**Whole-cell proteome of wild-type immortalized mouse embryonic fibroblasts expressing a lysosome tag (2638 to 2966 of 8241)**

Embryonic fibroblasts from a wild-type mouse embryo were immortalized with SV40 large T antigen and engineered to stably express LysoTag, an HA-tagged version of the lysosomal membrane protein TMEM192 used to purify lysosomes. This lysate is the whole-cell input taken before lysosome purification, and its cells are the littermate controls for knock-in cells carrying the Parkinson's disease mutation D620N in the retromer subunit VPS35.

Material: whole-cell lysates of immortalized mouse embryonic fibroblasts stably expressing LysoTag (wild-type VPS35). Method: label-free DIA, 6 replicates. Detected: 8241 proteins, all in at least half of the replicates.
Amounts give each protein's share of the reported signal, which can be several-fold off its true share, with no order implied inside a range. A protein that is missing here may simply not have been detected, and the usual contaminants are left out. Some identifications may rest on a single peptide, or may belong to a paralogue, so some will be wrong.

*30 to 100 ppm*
Gene	Description
Abcf3	ATP-binding cassette sub-family F member 3
Abhd10	Palmitoyl-protein thioesterase ABHD10, mitochondrial
Aco1	Cytoplasmic aconitate hydratase
Acsl5	Long-chain-fatty-acid--CoA ligase 5
Ada	Adenosine deaminase
Afap1	Actin filament-associated protein 1
Ago3/Ago2/Ago1	Protein argonaute-3
Aldh16a1	Aldehyde dehydrogenase family 16 member A1
Anapc1	Anaphase-promoting complex subunit 1
Anapc2	Anaphase-promoting complex subunit 2
Ankfy1	Rabankyrin-5
Ano10	Anoctamin-10
Antxr2	Anthrax toxin receptor 2
Ap3d1	AP-3 complex subunit delta-1
Apbb1ip	Amyloid beta A4 precursor protein-binding family B member 1-interacting protein
Arfgap1	ADP-ribosylation factor GTPase-activating protein 1
Arfgap2	ADP-ribosylation factor GTPase-activating protein 2
Arhgef6/Arhgef7	Rho guanine nucleotide exchange factor 6
Arid1a	AT-rich interactive domain-containing protein 1A
Armc1	Armadillo repeat-containing protein 1
Atp5if1	ATPase inhibitor, mitochondrial
B3glct	Beta-1,3-glucosyltransferase
Babam2	BRISC and BRCA1-A complex member 2
Bcas2	Pre-mRNA-splicing factor SPF27
Bccip	BRCA2 and CDKN1A-interacting protein
Birc6	Dual E2 ubiquitin-conjugating enzyme/E3 ubiquitin-protein ligase BIRC6
Bola1	BolA-like protein 1
Camk2g	Calcium/calmodulin-dependent protein kinase type II subunit gamma
Ccdc22	Coiled-coil domain-containing protein 22
Ccdc6	Coiled-coil domain-containing protein 6
Cd248	Endosialin
Cdc42bpa/Cdc42bpb	Serine/threonine-protein kinase MRCK alpha
Cdc42ep1	Cdc42 effector protein 1
Cdkn2aip	CDKN2A-interacting protein
Cebpb	CCAAT/enhancer-binding protein beta
Cggbp1	CGG triplet repeat-binding protein 1
Chaf1a	Chromatin assembly factor 1 subunit A
Chlsn	Cholesin
Chmp1a	Charged multivesicular body protein 1a
Chmp5	Charged multivesicular body protein 5
Clptm1l	Lipid scramblase CLPTM1L
Clta	Clathrin light chain A
Cluh	Clustered mitochondria protein homolog
Cnot3	CCR4-NOT transcription complex subunit 3
Coa3	Cytochrome c oxidase assembly factor 3 homolog, mitochondrial
Copz1	Coatomer subunit zeta-1
Cpe	Carboxypeptidase E
Cpsf1	Cleavage and polyadenylation specificity factor subunit 1
Crnkl1	Crooked neck-like protein 1
D8Ertd738e	Leydig cell tumor 10 kDa protein homolog
Dcaf13	DDB1- and CUL4-associated factor 13
Dcaf8	DDB1- and CUL4-associated factor 8
Dctn3	Dynactin subunit 3
Dctn4	Dynactin subunit 4
Ddrgk1	DDRGK domain-containing protein 1
Ddx10	Probable ATP-dependent RNA helicase DDX10
Ddx24	ATP-dependent RNA helicase DDX24
Ddx54	ATP-dependent RNA helicase DDX54
Dhrs7	Dehydrogenase/reductase SDR family member 7
Dhrs7b	Dehydrogenase/reductase SDR family member 7B
Dhx30	ATP-dependent RNA helicase DHX30
Dnajc11	DnaJ homolog subfamily C member 11
Dnttip1	Deoxynucleotidyltransferase terminal-interacting protein 1
Dph5	Diphthine methyl ester synthase
Dus3l	tRNA-dihydrouridine(47) synthase [NAD(P)(+)]-like
Dusp3	Dual specificity protein phosphatase 3
Dvl2	Segment polarity protein dishevelled homolog DVL-2
Ech1	Delta(3,5)-Delta(2,4)-dienoyl-CoA isomerase, mitochondrial
Edc3	Enhancer of mRNA-decapping protein 3
Efr3a	Protein EFR3 homolog A
Eif2b2	Translation initiation factor eIF2B subunit beta
Elac2	Zinc phosphodiesterase ELAC protein 2
Elp3	Elongator complex protein 3
Emc10	ER membrane protein complex subunit 10
Enpp1	Ectonucleotide pyrophosphatase/phosphodiesterase family member 1
Erc2/Erc1	ERC protein 2
Exosc1	Exosome complex component CSL4
Exosc4	Exosome complex component RRP41
F11r	Junctional adhesion molecule A
Fam107b	Protein FAM107B
Fam210a	Protein FAM210A
Fam91a1	Protein FAM91A1
Fdft1	Squalene synthase
Fndc3a	Fibronectin type-III domain-containing protein 3A
Fth1	Ferritin heavy chain
Fuca1	Tissue alpha-L-fucosidase
Fzd2	Frizzled-2
Gabarapl2	Gamma-aminobutyric acid receptor-associated protein-like 2
Gcdh	Glutaryl-CoA dehydrogenase, mitochondrial
Get4	Golgi to ER traffic protein 4 homolog
Gipc1	PDZ domain-containing protein GIPC1
Gmppa	Mannose-1-phosphate guanylyltransferase regulatory subunit alpha
Gmpr2	GMP reductase 2
Golga2	Golgin subfamily A member 2
Golga5	Golgin subfamily A member 5
Golt1b	Vesicle transport protein GOT1B
Gripap1	GRIP1-associated protein 1
Hacd3	Very-long-chain (3R)-3-hydroxyacyl-CoA dehydratase 3
Hccs	Holocytochrome c-type synthase
Hdgfl3	Hepatoma-derived growth factor-related protein 3
Hells	Lymphocyte-specific helicase
Hgfac	Hepatocyte growth factor activator serine protease
Hgsnat	Heparan-alpha-glucosaminide N-acetyltransferase
Hint2	Adenosine 5'-monophosphoramidase HINT2
Hip1	Huntingtin-interacting protein 1
Hs2st1	Heparan sulfate 2-O-sulfotransferase 1
Hspbp1	Hsp70-binding protein 1
Htatsf1	17S U2 SnRNP complex component HTATSF1
Ier3ip1	Immediate early response 3-interacting protein 1
Ifih1	Interferon-induced helicase C domain-containing protein 1
Ifit3	Interferon-induced protein with tetratricopeptide repeats 3
Il1rap	Interleukin-1 receptor accessory protein
Il1rn	Interleukin-1 receptor antagonist protein
Imp3	U3 small nucleolar ribonucleoprotein protein IMP3
Impa2	Inositol monophosphatase 2
Impact	Protein IMPACT
Inpp5f	Phosphatidylinositide phosphatase SAC2
Insr/Igf1r/Insrr	Insulin receptor
Ints11	Integrator complex subunit 11
Ints3	Integrator complex subunit 3
Ipo11	Importin-11
Itm2b	Integral membrane protein 2B
Itpr1/Itpr3/Itpr2	Inositol 1,4,5-trisphosphate-gated calcium channel ITPR1
Jam3	Junctional adhesion molecule C
Kansl3	KAT8 regulatory NSL complex subunit 3
Kctd10	BTB/POZ domain-containing adapter for CUL3-mediated RhoA degradation protein 3
Kctd5	BTB/POZ domain-containing protein KCTD5
Kif1b	Kinesin-like protein KIF1B
Kpna1	Importin subunit alpha-5
Lamtor3	Ragulator complex protein LAMTOR3
Lancl2	LanC-like protein 2
Lemd3	Inner nuclear membrane protein Man1
Lgals8	Galectin-8
Lmcd1	LIM and cysteine-rich domains protein 1
Lrch3	DISP complex protein LRCH3
Lrrc40	Leucine-rich repeat-containing protein 40
Lsg1	Large subunit GTPase 1 homolog
Lsm12	Protein LSM12
Mad1l1	Mitotic spindle assembly checkpoint protein MAD1
Mak16	Protein MAK16 homolog
Man1a2	Mannosyl-oligosaccharide 1,2-alpha-mannosidase IB
Map1lc3b	Microtubule-associated protein 1 light chain 3 beta
Map2k2	Dual specificity mitogen-activated protein kinase kinase 2
Map4k4	Mitogen-activated protein kinase kinase kinase kinase 4
Mcmbp	Mini-chromosome maintenance complex-binding protein
Mcrip1	Mapk-regulated corepressor-interacting protein 1
Mecr	Enoyl-[acyl-carrier-protein] reductase, mitochondrial
Mettl1	tRNA (guanine-N(7)-)-methyltransferase
Mfn2/Mfn1	Mitofusin-2
Micu1	Calcium uptake protein 1, mitochondrial
Mmut	Methylmalonyl-CoA mutase, mitochondrial
Mpdu1	Mannose-P-dolichol utilization defect 1 protein
Mphosph10	U3 small nucleolar ribonucleoprotein protein MPP10
Mrpl13	Large ribosomal subunit protein uL13m
Mrpl15	Large ribosomal subunit protein uL15m
Mrpl17	Large ribosomal subunit protein bL17m
Mrpl18	Large ribosomal subunit protein uL18m
Mrpl22	Large ribosomal subunit protein uL22m
Mrpl23	Large ribosomal subunit protein uL23m
Mrpl28	Large ribosomal subunit protein bL28m
Mrpl37	Large ribosomal subunit protein mL37
Mrpl41	Large ribosomal subunit protein mL41
Mrpl44	Large ribosomal subunit protein mL44
Mrpl46	Large ribosomal subunit protein mL46
Mrps25	Small ribosomal subunit protein mS25
Mrps27	Small ribosomal subunit protein mS27
Mta3	Metastasis-associated protein MTA3
Mtnd1	NADH-ubiquinone oxidoreductase chain 1
Myh6	Myosin-6
Myo1a/Myo1c	Unconventional myosin-Ia
Myo5b/Myo5a	Unconventional myosin-Vb
Naa25	N-alpha-acetyltransferase 25, NatB auxiliary subunit
Naa35	N-alpha-acetyltransferase 35, NatC auxiliary subunit
Nae1	NEDD8-activating enzyme E1 regulatory subunit
Naxd	ATP-dependent (S)-NAD(P)H-hydrate dehydratase
Ndc1	Nucleoporin NDC1
Ndst2	Bifunctional heparan sulfate N-deacetylase/N-sulfotransferase 2
Ndufb8	NADH dehydrogenase [ubiquinone] 1 beta subcomplex subunit 8, mitochondrial
Nek7	Serine/threonine-protein kinase Nek7
Nes	Nestin
Nfkb2	Nuclear factor NF-kappa-B p100 subunit
Nipsnap3b	Protein NipSnap homolog 3B
Nisch	Nischarin
Nmral1	NmrA-like family domain-containing protein 1
Nob1	RNA-binding protein NOB1
Nol11	Nucleolar protein 11
Nsmce2	E3 SUMO-protein ligase NSE2
Nudt16l1	Tudor-interacting repair regulator protein
Numb	Protein numb homolog
Nup37	Nucleoporin Nup37
Oasl2	2'-5'-oligoadenylate synthase-like protein 2
Opa1	Dynamin-like GTPase OPA1, mitochondrial
Opa3	Optic atrophy 3 protein homolog
Osbpl9	Oxysterol-binding protein-related protein 9
P2rx4	P2X purinoceptor 4
Pak3/Pak2	Serine/threonine-protein kinase PAK 3
Pbrm1	Protein polybromo-1
Pbxip1	Pre-B-cell leukemia transcription factor-interacting protein 1
Pccb	Propionyl-CoA carboxylase beta chain, mitochondrial
Pcdhga4	Protocadherin gamma-A4
Pclaf	PCNA-associated factor
Phldb2	Pleckstrin homology-like domain family B member 2
Piezo1	Piezo-type mechanosensitive ion channel component 1
Pik3c2a	Phosphatidylinositol 4-phosphate 3-kinase C2 domain-containing subunit alpha
Pik3r4	Phosphoinositide 3-kinase regulatory subunit 4
Pin4	Peptidyl-prolyl cis-trans isomerase NIMA-interacting 4
Pip5k1c/Pip5k1a	Phosphatidylinositol 4-phosphate 5-kinase type-1 gamma
Pkd2	Polycystin-2
Plin4	Perilipin-4
Pmm1/Pmm2	Phosphomannomutase 1
Pon2	Serum paraoxonase/arylesterase 2
Ppp1r13l	RelA-associated inhibitor
Ppp1r8	Nuclear inhibitor of protein phosphatase 1
Ppp4r2	Serine/threonine-protein phosphatase 4 regulatory subunit 2
Ppp4r3a/Ppp4r3b	Serine/threonine-protein phosphatase 4 regulatory subunit 3A
Ppwd1	Peptidylprolyl isomerase domain and WD repeat-containing protein 1
Prim1	DNA primase small subunit
Prpf38b	Pre-mRNA-splicing factor 38B
Prpsap1	Phosphoribosyl pyrophosphate synthase-associated protein 1
Prrc2b	Protein PRRC2B
Ptcd3	Small ribosomal subunit protein mS39
Ptk2	Focal adhesion kinase 1
Ptpn2	Tyrosine-protein phosphatase non-receptor type 2
Ptpn9	Tyrosine-protein phosphatase non-receptor type 9
Pwp1	Periodic tryptophan protein 1 homolog
Pxn	Paxillin
Q6PIU9	Uncharacterized protein FLJ45252 homolog
Rab3a	Ras-related protein Rab-3A
Rab5b	Ras-related protein Rab-5B
Rap1gds1	Rap1 GTPase-GDP dissociation stimulator 1
Rasa3	Ras GTPase-activating protein 3
Rasl10b	Ras-like protein family member 10B
Rax/Prrx1/Prrx2	Retinal homeobox protein Rx
Rb1cc1	RB1-inducible coiled-coil protein 1
Rbm10	RNA-binding protein 10
Rbm15	RNA-binding protein 15
Rbpms2	RNA-binding protein with multiple splicing 2
Rcl1	RNA 3'-terminal phosphate cyclase-like protein
Recql	ATP-dependent DNA helicase Q1
Rfc1	Replication factor C subunit 1
Rida	2-iminobutanoate/2-iminopropanoate deaminase
Rnf7	RING-box protein 2
Romo1	Reactive oxygen species modulator 1
Rpa3	Replication protein A 14 kDa subunit
Rrp15	RRP15-like protein
Rsl24d1	Probable ribosome biogenesis protein RLP24
RtcA	RNA 3'-terminal phosphate cyclase
Runx2	Runt-related transcription factor 2
S100a13	Protein S100-A13
Sap30bp	SAP30-binding protein
Scamp1	Secretory carrier-associated membrane protein 1
Scyl1	N-terminal kinase-like protein
Sdcbp	Syntenin-1
Sec24a	Protein transport protein Sec24A
Septin5	Septin-5
Serpinb2	Plasminogen activator inhibitor 2, macrophage
Sgcb	Beta-sarcoglycan
Sgpp1	Sphingosine-1-phosphate phosphatase 1
Slc1a3	Excitatory amino acid transporter 1
Slc25a22	Mitochondrial glutamate carrier 1
Slc38a2	Sodium-coupled neutral amino acid symporter 2
Slx9	Ribosome biogenesis protein SLX9 homolog
Smap	Small acidic protein
Smarcd2	SWI/SNF-related matrix-associated actin-dependent regulator of chromatin subfamily D member 2
Snx18	Sorting nexin-18
Sorbs1	Sorbin and SH3 domain-containing protein 1
Specc1	Cytospin-B
Sptlc2	Serine palmitoyltransferase 2
Srpk2/Srpk1	SRSF protein kinase 2
Stim1	Stromal interaction molecule 1
Strn	Striatin
Suox	Sulfite oxidase, mitochondrial
Supv3l1	ATP-dependent RNA helicase SUPV3L1, mitochondrial
Synpo2l	Synaptopodin 2-like protein
Szrd1	SUZ RNA-binding domain-containing
Taf5l	TAF5-like RNA polymerase II p300/CBP-associated factor-associated factor 65 kDa subunit 5L
Tango2	Transport and Golgi organization 2 homolog
Tbl3	Transducin beta-like protein 3
Tex10	Testis-expressed protein 10
Tfam	Transcription factor A, mitochondrial
Tgm2	Protein-glutamine gamma-glutamyltransferase 2
Thap11	THAP domain-containing protein 11
Thoc3	THO complex subunit 3
Thoc6	THO complex subunit 6 homolog
Thumpd1	THUMP domain-containing protein 1
Tjp2	Tight junction protein 2
Tlr13	Toll-like receptor 13
Tmem115	Transmembrane protein 115
Tmem63a	Mechanosensitive cation channel TMEM63A
Tmem70	Transmembrane protein 70, mitochondrial
Tollip	Toll-interacting protein
Tom1l2	TOM1-like protein 2
Tor3a	Torsin-3A
Tpbg	Trophoblast glycoprotein
Tram1	Translocating chain-associated membrane protein 1
Trim16	Tripartite motif-containing protein 16
Trim47	E3 ubiquitin-protein ligase TRIM47
Trip10	Cdc42-interacting protein 4
Trps1	Zinc finger transcription factor Trps1
Tspo	Translocator protein
Ttc1	Tetratricopeptide repeat protein 1
Twsg1	Twisted gastrulation protein homolog 1
Txndc15	Thioredoxin domain-containing protein 15
Tyms	Thymidylate synthase
Uba6	Ubiquitin-like modifier-activating enzyme 6
Ube2e1/Ube2e2	Ubiquitin-conjugating enzyme E2 E1
Ube2h	Ubiquitin-conjugating enzyme E2 H
Ublcp1	Ubiquitin-like domain-containing CTD phosphatase 1
Uck2	Uridine-cytidine kinase 2
Utp6	U3 small nucleolar RNA-associated protein 6 homolog
Vps45	Vacuolar protein sorting-associated protein 45
Vti1b	Vesicle transport through interaction with t-SNAREs homolog 1B
Washc2	WASH complex subunit 2
Wbp2	WW domain-binding protein 2
Wdr13	WD repeat-containing protein 13
Wdr48	WD repeat-containing protein 48
Wdr74	WD repeat-containing protein 74
Wnk1	Serine/threonine-protein kinase WNK1
Xpo7	Exportin-7
Xrcc6	X-ray repair cross-complementing protein 6
Xrn1	5'-3' exoribonuclease 1
Yars2	Tyrosine--tRNA ligase, mitochondrial
Ylpm1	YLP motif-containing protein 1
Ythdf2	YTH domain-containing family protein 2
Zc3h11a	Zinc finger CCCH domain-containing protein 11A
Zc3h14	Zinc finger CCCH domain-containing protein 14
Znf622	Cytoplasmic 60S subunit biogenesis factor ZNF622
Znf638	Zinc finger protein 638
Zw10	Centromere/kinetochore protein zw10 homolog